== Homo sapiens LMCD1 – LIM and cysteine-rich domains protein 1 (entries 1 to 202 of 607) ==

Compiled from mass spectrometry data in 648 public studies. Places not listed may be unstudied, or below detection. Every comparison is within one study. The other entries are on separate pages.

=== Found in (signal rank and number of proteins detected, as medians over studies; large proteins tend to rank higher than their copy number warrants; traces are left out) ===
- infrarenal aorta; no. 39 of 2300 (1 study)
- choroid plexus organoids; no. 140 of 6300 (1 study)
- mesangial cells; no. 160 of 6800 (1 study)
- thoracic aorta; no. 160 of 6800 (1 study)
- soleus muscle; no. 170 of 4700 (2 studies, 130 to 220)
- carotid artery; no. 140 of 2200 (1 study)
- synovial fibroblasts; no. 310 of 6000 (1 study)
- osteoblasts; no. 340 of 7100 (1 study)
- femoral artery; no. 260 of 3600 (1 study)
- Hs68 cells; no. 160 of 1200 (1 study)
- coronary artery smooth muscle cells; no. 280 of 3600 (2 studies, 120 to 440)
- synovial membrane; no. 400 of 7000 (1 study)
- type 1 skeletal muscle fibers; no. 220 of 1900 (1 study)
- skeletal muscle; no. 240 of 2100 (17 studies, middle half 200 to 310)
- carotid atherosclerotic plaque; no. 290 of 3000 (2 studies, 180 to 410)
- mitral valve; no. 230 of 1900 (2 studies, 210 to 250)
- renal proximal tubular epithelial cells (Homo sapiens with BK polyomavirus); no. 470 of 7500 (1 study)
- glioblastoma cells; no. 470 of 7200 (3 studies, 410 to 2500)
- kidney tubular epithelial cells; no. 540 of 9200 (1 study)
- type 2 skeletal muscle fibers; no. 250 of 1900 (1 study)
- renal proximal tubular epithelial cells; no. 500 of 7500 (1 study)
- spleen; no. 340 of 3200 (1 study)
- lentoid bodies; no. 570 of 8700 (1 study)
- NIH:OVCAR-3 cells; no. 450 of 4900 (1 study)
- aortic valve; no. 400 of 3800 (1 study)
- HFFF2 cells; no. 550 of 6700 (1 study)
- cholangiocytes; no. 620 of 7500 (1 study)
- skeletal muscle fibers; no. 340 of 2200 (7 studies, 170 to 610)
- anterior lens capsule; no. 540 of 5500 (1 study)
- giant cell tumor of bone cells; no. 650 of 7000 (1 study)
- HK-2 cells (Homo sapiens with Severe acute respiratory syndrome coronavirus 2); no. 530 of 4300 (1 study)
- pancreatic tumor stroma; no. 360 of 1900 (1 study)
- pancreatic tumor; no. 620 of 5100 (4 studies, 490 to 710)
- fibroblasts (Homo sapiens with Murine respirovirus); no. 760 of 7300 (1 study)
- bone marrow mesenchymal stromal cells; no. 630 of 4800 (2 studies, 170 to 1100)
- hippocampal graft (Homo sapiens with Mus musculus); no. 840 of 7600 (1 study)
- OVCAR-3 cells; no. 770 of 6000 (2 studies, 560 to 980)
- mural thrombus; no. 430 of 1700 (1 study)
- left atrium; no. 760 of 5300 (1 study)
- MD55A3 cells; no. 930 of 7700 (1 study)
- induced hepatocytes; no. 840 of 5900 (1 study)
- A549 cells (Homo sapiens with Simian adenovirus Y25 with Severe acute respiratory syndrome coronavirus 2); no. 880 of 6400 (1 study)
- MFM223 and MDA-MB-231 cells; no. 920 of 6900 (1 study)
- urinary bladder; no. 760 of 4600 (1 study)
- lung; no. 640 of 3200 (10 studies, middle half 520 to 1400)
- SK-N-SH cells (Homo sapiens with Severe acute respiratory syndrome coronavirus 2); no. 780 of 4600 (1 study)
- tumor; no. 900 of 6200 (1 study)
- coronary artery; no. 340 of 880 (1 study)
- lens; no. 340 of 880 (2 studies, 320 to 370)
- muscle-tendon tissue; no. 640 of 3000 (1 study)
- gastric tumor stroma; no. 460 of 1500 (1 study)
- mesenchymal stem cells; no. 1000 of 6900 (2 studies, 450 to 1600)
- Hep3B2.1-7 cells; no. 980 of 6600 (1 study)
- fibroblasts; no. 930 of 5700 (4 studies, 750 to 1200)
- blastocyst; no. 980 of 5800 (1 study)
- ARPE-19 cells; no. 1200 of 8300 (1 study)
- fibroblastic foci; no. 590 of 2000 (2 studies, 360 to 820)
- bone marrow mesenchymal stem cells; no. 1000 of 5500 (2 studies, 320 to 1700)
- liver metastasis; no. 1200 of 7000 (1 study)
- iPSC-derived astrocytes (Homo sapiens with JC polyomavirus); no. 1200 of 7600 (1 study)
- pancreatic stroma; no. 1000 of 5300 (1 study)
- ovarian tumor; no. 1200 of 7300 (3 studies, 1200 to 2300)
- bone marrow mesenchymal progenitor cells; no. 840 of 3500 (1 study)
- osteosarcoma cells; no. 1200 of 7100 (1 study)
- pleura; no. 1100 of 5500 (1 study)
- head and neck squamous cell carcinoma tumor; no. 1400 of 9200 (1 study)
- dermal fibroblasts; no. 1100 of 5300 (10 studies, middle half 590 to 1700)
- umbilical artery; no. 340 of 500 (1 study)
- germinal vesicle oocytes; no. 1200 of 6000 (1 study)
- cardiac fibroblasts; no. 860 of 3200 (2 studies, 750 to 980)
- left ventricle; no. 1100 of 5000 (5 studies, 690 to 1900)
- placental villi; no. 870 of 3200 (1 study)
- SNU-387 cells; no. 1200 of 6300 (2 studies, 890 to 1600)
- placental villi (Homo sapiens with Zika virus); no. 870 of 3200 (1 study)
- kidney tubulointerstitium; no. 1300 of 6800 (1 study)
- HFFF-TERT fibroblasts; no. 1300 of 6900 (2 studies, 650 to 1900)
- right atrium; no. 1100 of 5200 (2 studies, 1100 to 1200)
- A549 cells (Homo sapiens with Influenza B virus); no. 1200 of 5300 (1 study)
- skin fibroblasts; no. 990 of 3900 (10 studies, middle half 950 to 1200)
- anus; no. 810 of 2600 (1 study)
- EA.hy926 cells; no. 1400 of 7900 (2 studies, 1300 to 1600)
- A-498 cells; no. 1400 of 7400 (1 study)
- A549-hACE2 cells (Homo sapiens with Severe acute respiratory syndrome coronavirus 2); no. 1400 of 6700 (1 study)
- nasal mucosa; no. 1000 of 4000 (1 study)
- myoblasts (Homo sapiens with Zika virus); no. 950 of 3300 (1 study)
- HFFF-TERT fibroblasts (Homo sapiens with Vaccinia virus); no. 1400 of 6900 (2 studies, 680 to 2100)
- A549 cells; no. 1300 of 6300 (28 studies, middle half 940 to 1700)
- astrocytes (Homo sapiens with Severe acute respiratory syndrome coronavirus 2); no. 1300 of 5600 (1 study)
- breast; no. 1100 of 4200 (4 studies, 850 to 2100)
- A549-hACE2 cells; no. 1400 of 6700 (1 study)
- pancreatic neuroendocrine neoplasm; no. 1400 of 7000 (1 study)
- DAOY cells; no. 1400 of 7000 (1 study)
- myoblasts; no. 900 of 2700 (2 studies)
- cartilage chondrocytes; no. 970 of 3100 (1 study)
- oral squamous cell carcinoma; no. 1200 of 4600 (1 study)
- stem cell-derived cardiomyocyte aggregates; no. 1100 of 4000 (1 study)
- ovary; no. 1100 of 3600 (2 studies, 1000 to 1100)
- KURAMOCHI cells; no. 1300 of 5100 (1 study)
- lung tumor; no. 1200 of 4700 (5 studies, 800 to 2200)
- trophoblast stem cells; no. 1300 of 5200 (2 studies, 790 to 1800)
- ERα-CALUX cells; no. 1200 of 4700 (1 study)
- interventricular septum; no. 1400 of 5400 (1 study)
- HCCLM3 cells; no. 1400 of 5800 (1 study)
- heart left ventricle; no. 1000 of 3100 (5 studies, 290 to 1700)
- alveoli; no. 700 of 1400 (1 study)
- SW620 cells; no. 1500 of 6700 (4 studies, 1200 to 2300)
- astrocytes (Homo sapiens with Human immunodeficiency virus 1 with Severe acute respiratory syndrome coronavirus 2); no. 1400 of 5600 (1 study)
- HFFF-TERT fibroblasts (Homo sapiens with Human betaherpesvirus 5); no. 1600 of 7000 (2 studies, 1200 to 2000)
- subcutaneous adipose tissue; no. 1200 of 3900 (3 studies, 1100 to 1700)
- U251 cells; no. 1400 of 5400 (3 studies, 460 to 1600)
- NCH82 cells; no. 990 of 2600 (1 study)
- SNU-423 cells; no. 1600 of 6600 (1 study)
- A549 cells (Homo sapiens with Influenza A virus); no. 1700 of 7100 (4 studies, 1400 to 2600)
- iPSC-derived astrocytes; no. 1600 of 6800 (4 studies, 520 to 3900)
- astrocytes; no. 1400 of 4800 (2 studies, 740 to 2000)
- heart; no. 1300 of 4300 (2 studies, 1200 to 1500)
- MRC-5 cells; no. 1200 of 3600 (2 studies, 800 to 1600)
- RPTEC/TERT1 cells; no. 1200 of 3300 (2 studies, 1100 to 1200)
- HMC3 cells; no. 1800 of 8100 (2 studies, 1800 to 1900)
- MRC-5 cells (Homo sapiens with Simian adenovirus Y25 with Severe acute respiratory syndrome coronavirus 2); no. 1600 of 5900 (1 study)
- U2OS cells; no. 1600 of 5900 (16 studies, middle half 850 to 2200)
- pancreatic stellate cells; no. 670 of 1000 (1 study)
- hepatic stellate cells; no. 1700 of 6400 (1 study)
- podocytes; no. 1100 of 2700 (2 studies)
- T2 cells; no. 1500 of 4700 (1 study)
- amnion; no. 1000 of 2100 (1 study)
- adipocytes; no. 1300 of 3700 (2 studies, 1200 to 1500)
- SK-MEL-147 cells; no. 1900 of 8000 (1 study)
- mammary xenograft tumor (Homo sapiens with Mus musculus); no. 2000 of 8100 (1 study)
- cancer-associated fibroblasts; no. 1800 of 6700 (2 studies, 650 to 3000)
- LM2 cells; no. 1900 of 7400 (1 study)
- SaOS-2 cells; no. 1800 of 7000 (1 study)
- bone marrow stromal cells; no. 1200 of 2800 (2 studies, 480 to 1900)
- MEL202 R625G-DEG cells; no. 2000 of 7900 (1 study)
- ES-2 cells; no. 1600 of 4800 (1 study)
- OMM2.5 cells; no. 1300 of 3400 (1 study)
- SET-2 cells; no. 1800 of 5900 (1 study)
- ovarian carcinoma; no. 1600 of 4400 (1 study)
- A549-ACE2 cells (Homo sapiens with Severe acute respiratory syndrome coronavirus 2); no. 1800 of 6000 (2 studies, 1700 to 1900)
- visceral adipose tissue; no. 1100 of 2300 (1 study)
- MCF7 and T47D cells; no. 2000 of 7400 (1 study)
- EBC-1 cells; no. 2000 of 7100 (1 study)
- pancreatic tumor epithelium; no. 1300 of 3200 (1 study)
- kidney tubules; no. 1700 of 5000 (1 study)
- HPNE cells; no. 1700 of 4900 (1 study)
- MCF7-TR cells; no. 870 of 1300 (1 study)
- mammary epithelial and breast cancer cell lines; no. 1600 of 4300 (1 study)
- skeletal muscle myotubes; no. 1400 of 3400 (2 studies, 1000 to 1800)
- luminal progenitor cells; no. 1900 of 5800 (1 study)
- HFF-1 cells; no. 1800 of 5400 (3 studies, 1700 to 1900)
- pancreatic islets; no. 1700 of 4700 (3 studies, 1600 to 2300)
- iPSC-derived endothelial cells; no. 2000 of 6700 (1 study)
- breast tumor; no. 1400 of 3200 (5 studies, 970 to 1400)
- A549-ACE2 cells; no. 1900 of 6000 (2 studies, 1700 to 2100)
- HFFF2 cells (Homo sapiens with Human betaherpesvirus 5); no. 2000 of 6800 (1 study)
- lung adenocarcinoma cells; no. 2100 of 7100 (2 studies, 1900 to 2300)
- T47D cells; no. 1800 of 5200 (6 studies, 1100 to 3200)
- outer annulus fibrosus; no. 990 of 1500 (1 study)
- cerebral organoids; no. 2100 of 6800 (5 studies, 940 to 5400)
- epithelium overlying fibroblastic foci; no. 1300 of 2500 (1 study)
- articular chondrocytes; no. 2200 of 7200 (1 study)
- lung alveoli; no. 1100 of 1700 (1 study)
- RC-K8 cells; no. 2300 of 7800 (1 study)
- midbrain organoids; no. 2100 of 6300 (1 study)
- SK-BR-3 cells; no. 1800 of 4500 (2 studies, 1600 to 1900)
- granulosa cells; no. 1800 of 4600 (3 studies, 700 to 2400)
- Hs 578T cells; no. 1900 of 5500 (1 study)
- AsPC-1 cells; no. 1900 of 5300 (2 studies, 1400 to 2400)
- NCI-H1975 cells; no. 2300 of 7900 (1 study)
- RD cells (Homo sapiens with Enterovirus A71); no. 1400 of 2600 (1 study)
- iPSC-derived neuronal cells; no. 2300 of 7600 (1 study)
- metastatic pancreatic ductal adenocarcinoma tumor; no. 2200 of 7000 (1 study)
- adipose-derived stem cells; no. 1500 of 3100 (1 study)
- A549-ACE2 cells (Homo sapiens with Severe acute respiratory syndrome-related coronavirus); no. 2000 of 5700 (1 study)
- fibroblasts (Homo sapiens with human cytomegalovirus); no. 2200 of 6600 (1 study)
- low-grade serous ovarian carcinoma cell lines; no. 2000 of 5500 (1 study)
- fibroblasts (Homo sapiens with Human betaherpesvirus 5); no. 2300 of 6900 (1 study)
- iPSC-derived cardiomyocytes; no. 2200 of 6300 (4 studies, 920 to 5800)
- left ventricle myocardium; no. 1400 of 2700 (2 studies, 1000 to 1800)
- 2-cell embryo; no. 2100 of 6100 (1 study)
- embryoid bodies; no. 2300 of 7200 (1 study)
- colorectal tumor; no. 1700 of 4000 (5 studies, 1400 to 2400)
- esophagus; no. 2100 of 5800 (3 studies, 1900 to 2100)
- liver spheroids; no. 2100 of 5900 (1 study)
- thyroid; no. 1200 of 1900 (1 study)
- SK-MEL-2 cells; no. 2200 of 6600 (1 study)
- valve interstitial cells; no. 2400 of 7600 (1 study)
- prostate cancer cells; no. 2600 of 8400 (2 studies, 2500 to 2600)
- placenta; no. 1300 of 2000 (2 studies, 930 to 1600)
- A549 cells (Homo sapiens with Severe acute respiratory syndrome coronavirus 2); no. 1800 of 4100 (4 studies, 930 to 2200)
- foreskin fibroblasts; no. 1600 of 3000 (3 studies, 220 to 1700)
- RCC4 cells; no. 2300 of 6300 (1 study)
- NLF cells; no. 1700 of 3600 (1 study)
- metastatic tumor; no. 1300 of 2100 (1 study)
- kidney; no. 1600 of 3200 (5 studies, 1300 to 2000)
- A549 cells (Homo sapiens with Human adenovirus C serotype 5); no. 2200 of 5600 (1 study)
- Huh7 cells; no. 2600 of 7900 (6 studies, 1800 to 4900)
- brown adipocytes; no. 1600 of 3100 (1 study)
- proximal tubular epithelial cells; no. 2300 of 6400 (1 study)
- iPSC-derived myoblasts; no. 2200 of 5700 (1 study)
- WM-266-4 cells; no. 1500 of 2500 (1 study)
- JeKo-1 cells; no. 2200 of 5500 (1 study)